## Caenorhabditis elegans CELE_T03G6.3, Ectonucleotide pyrophosphatase/phosphodiesterase family member 6

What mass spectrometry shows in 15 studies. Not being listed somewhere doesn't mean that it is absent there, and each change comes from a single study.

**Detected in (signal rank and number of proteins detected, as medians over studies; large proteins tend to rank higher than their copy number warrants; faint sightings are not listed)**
whole animal: #1300 of 5000 (3 studies, 240 to 1600)
dauer larva: #1400 of 3100 (1 study)
whole organism: #1900 of 4800 (4 studies, 1200 to 3000)
whole body: #2000 of 5100 (4 studies, 1800 to 2700)
young adult: #2100 of 5200 (2 studies, 2000 to 2200)

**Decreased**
single whole adult Caenorhabditis elegans worms | adult day 10 vs adult day 5 | 1.6x (n=10)
whole daf-2(e1370) mutant Caenorhabditis elegans larvae | L3 larvae (exiting dauer) vs dauer larvae | 4.5x (n=3)
whole adult C. elegans worms | daf-2(e1370) vs wild type, both at day 15 of adulthood | 1.7x (n=4)